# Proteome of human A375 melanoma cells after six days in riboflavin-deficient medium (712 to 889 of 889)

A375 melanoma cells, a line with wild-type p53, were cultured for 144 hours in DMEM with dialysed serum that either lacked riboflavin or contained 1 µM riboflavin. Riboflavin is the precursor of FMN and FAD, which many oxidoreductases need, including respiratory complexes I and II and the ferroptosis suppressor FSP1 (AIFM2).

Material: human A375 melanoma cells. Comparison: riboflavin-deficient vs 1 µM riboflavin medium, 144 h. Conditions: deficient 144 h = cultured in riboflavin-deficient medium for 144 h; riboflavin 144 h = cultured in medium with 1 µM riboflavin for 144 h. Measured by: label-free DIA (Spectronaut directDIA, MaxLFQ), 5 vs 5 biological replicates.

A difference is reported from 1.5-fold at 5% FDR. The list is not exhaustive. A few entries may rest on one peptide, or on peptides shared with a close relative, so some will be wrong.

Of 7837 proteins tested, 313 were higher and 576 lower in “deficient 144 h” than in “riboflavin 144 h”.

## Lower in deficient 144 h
- TOMM6  1.7×, 5/5 agree
- ZNF689  1.7×, 4/4 agree
- BEND3  1.7×, 5/5 agree
- BRK1  1.7×, 5/5 agree
- FIGNL1  1.7×, 5/5 agree
- PITPNM1  1.7×, 5/5 agree
- CRIP2  1.7×, 5/5 agree
- CBX2  1.7×, 5/5 agree
- SENP7  1.7×, 2/2 agree
- CRYL1  1.7×, 5/5 agree
- SEC14L1  1.7×, 4/4 agree
- BAZ1A  1.7×, 5/5 agree
- ZNF22  1.7×, 5/5 agree
- NCAPD3  1.7×, 5/5 agree
- CENPT  1.7×, 5/5 agree
- COL12A1  1.7×, 4/4 agree
- FZD7  1.7×, 4/4 agree
- KIAA1191  1.7×, 5/5 agree
- SYAP1  1.7×, 5/5 agree
- CYB5B  1.7×, 5/5 agree
- B3GNT2  1.7×, 4/4 agree
- EIF5  1.7×, 5/5 agree
- MFAP3  1.7×, 2/2 agree
- RBL1  1.7×, 5/5 agree
- SLC1A1  1.7×, 5/5 agree
- HIRIP3  1.7×, 5/5 agree
- DYNC2H1  1.7×, 5/5 agree
- TMEM59  1.6×, 5/5 agree
- LIMD2  1.6×, 5/5 agree
- FAM98B  1.6×, 5/5 agree
- PLEKHA4  1.6×, 5/5 agree
- TIMM22  1.6×, 5/5 agree
- MARCKSL1  1.6×, 5/5 agree
- FANCL  1.6×, 2/2 agree
- MAZ  1.6×, 5/5 agree
- HABP4  1.6×, 5/5 agree
- CHAF1A  1.6×, 5/5 agree
- MBD4  1.6×, 5/5 agree
- TACC3  1.6×, 5/5 agree
- DHFR  1.6×, 5/5 agree
- USP33  1.6×, 5/5 agree
- KIF23  1.6×, 5/5 agree
- NDUFB2  1.6×, 3/3 agree
- POLA2  1.6×, 5/5 agree
- ITGB5  1.6×, 5/5 agree
- TIMELESS  1.6×, 5/5 agree
- ZNF462  1.6×, 5/5 agree
- AFAP1  1.6×, 5/5 agree
- ASB9  1.6×, 5/5 agree
- IFT22  1.6×, 2/2 agree
- SP2  1.6×, 5/5 agree
- PKP4  1.6×, 5/5 agree
- ATM  1.6×, 5/5 agree
- DESI1  1.6×, 4/4 agree
- DYNLT1  1.6×, 5/5 agree
- ELMO2  1.6×, 5/5 agree
- ATF2  1.6×, 4/4 agree
- FARP1  1.6×, 5/5 agree
- GRB10  1.6×, 5/5 agree
- MEGF8  1.6×, 5/5 agree
- POLR3K  1.6×, 5/5 agree
- METTL26  1.6×, 5/5 agree
- SIPA1L1  1.6×, 4/4 agree
- ZNF217  1.6×, 5/5 agree
- KIF11  1.6×, 5/5 agree
- SLIT2  1.6×, 3/3 agree
- NCAPH2  1.6×, 5/5 agree
- MRNIP  1.6×, 5/5 agree
- LIN37  1.6×, 5/5 agree
- UGGT2  1.6×, 5/5 agree
- CDK1  1.6×, 5/5 agree
- MPDZ  1.6×, 5/5 agree
- NCAPG2  1.6×, 5/5 agree
- UGT8  1.6×, 5/5 agree
- SAP30  1.6×, 5/5 agree
- SLC44A2  1.6×, 4/4 agree
- CKS1B  1.6×, 5/5 agree
- ANKRD54  1.6×, 5/5 agree
- ACBD6  1.6×, 5/5 agree
- EMILIN1  1.6×, 5/5 agree
- DOCK4  1.6×, 5/5 agree
- C12orf57  1.6×, 5/5 agree
- GRK5  1.6×, 5/5 agree
- MZT2A  1.6×, 5/5 agree
- CYP51A1  1.6×, 5/5 agree
- NDUFAF8  1.6×, 4/4 agree
- BAIAP2L2  1.6×, 5/5 agree
- ST6GAL1  1.6×, 3/3 agree
- ARHGEF6  1.6×, 5/5 agree
- MMACHC  1.6×, 5/5 agree
- GNL3  1.6×, 5/5 agree
- ACAT2  1.6×, 5/5 agree
- TULP3  1.6×, 4/4 agree
- NDUFA4  1.6×, 5/5 agree
- DAB2  1.6×, 5/5 agree
- DCTPP1  1.6×, 5/5 agree
- ACD  1.6×, 3/3 agree
- ASH1L  1.6×, 5/5 agree
- NFATC2  1.6×, 5/5 agree
- SOX13  1.6×, 5/5 agree
- NDUFA1  1.6×, 5/5 agree
- FBXO2  1.6×, 5/5 agree
- TRIM2  1.6×, 5/5 agree
- CIZ1  1.6×, 5/5 agree
- DYNC2LI1  1.6×, 5/5 agree
- TNS3  1.6×, 5/5 agree
- NDUFA9  1.6×, 5/5 agree
- HLTF  1.6×, 5/5 agree
- CSNK1G3  1.6×, 5/5 agree
- NME4  1.6×, 5/5 agree
- TCF12  1.6×, 5/5 agree
- VPS13D  1.6×, 4/4 agree
- MRFAP1  1.6×, 5/5 agree
- ZNHIT3  1.6×, 5/5 agree
- TMEM129  1.6×, 2/2 agree
- UQCRB  1.6×, 5/5 agree
- EPHA4  1.6×, 5/5 agree
- ZEB1  1.6×, 5/5 agree
- C11orf98  1.5×, 5/5 agree
- IFT172  1.5×, 5/5 agree
- ARSB  1.5×, 5/5 agree
- KCTD1  1.5×, 5/5 agree
- CRYBG1  1.5×, 5/5 agree
- SPAG7  1.5×, 5/5 agree
- PLP1  1.5×, 5/5 agree
- FRMD4A  1.5×, 5/5 agree
- PCYT2  1.5×, 5/5 agree
- PCGF6  1.5×, 5/5 agree
- KIF3C  1.5×, 5/5 agree
- CDC42SE1  1.5×, 4/4 agree
- CENPA  1.5×, 5/5 agree
- COX7A2L  1.5×, 5/5 agree
- PATZ1  1.5×, 5/5 agree
- RRM2  1.5×, 5/5 agree
- PDCD4  1.5×, 5/5 agree
- WRAP73  1.5×, 5/5 agree
- TMEM9  1.5×, 5/5 agree
- FIZ1  1.5×, 3/3 agree
- KAT6A  1.5×, 2/2 agree
- SIX5  1.5×, 4/5 agree
- TMX4  1.5×, 5/5 agree
- HLA-DRA  1.5×, 5/5 agree
- HASPIN  1.5×, 2/2 agree
- SECISBP2  1.5×, 5/5 agree
- KCTD15  1.5×, 5/5 agree
- PCDHGC3  1.5×, 3/3 agree
- STAT3  1.5×, 5/5 agree
- PJA2  1.5×, 5/5 agree
- GPAT4  1.5×, 5/5 agree
- SUOX  1.5×, 5/5 agree
- CENPP  1.5×, 3/3 agree
- DTL  1.5×, 4/4 agree
- SSBP3  1.5×, 5/5 agree
- UACA  1.5×, 5/5 agree
- ISG20  1.5×, 5/5 agree
- SIX4  1.5×, 4/4 agree
- RTRAF  1.5×, 5/5 agree
- GCDH  1.5×, 5/5 agree
- NPHP4  1.5×, 4/4 agree
- BIRC6  1.5×, 5/5 agree
- MIX23  1.5×, 5/5 agree
- DNAJA4  1.5×, 5/5 agree
- HYI  1.5×, 4/5 agree
- WWTR1  1.5×, 5/5 agree
- LAMA4  1.5×, 5/5 agree
- FBXW2  1.5×, 4/4 agree
- PLEKHH3  1.5×, 5/5 agree
- AHNAK  1.5×, 5/5 agree
- NCAPD2  1.5×, 5/5 agree
- CCDC86  1.5×, 5/5 agree
- SDCBP  1.5×, 5/5 agree
- NECTIN2  1.5×, 5/5 agree
- GLCCI1  1.5×, 5/5 agree
- HOXA3/HOXD3  1.5×, 3/3 agree
- SEPTIN6  1.5×, 5/5 agree
- RFXANK  1.5×, 5/5 agree
- CHAF1B  1.5×, 5/5 agree
- ZNF507  1.5×, 5/5 agree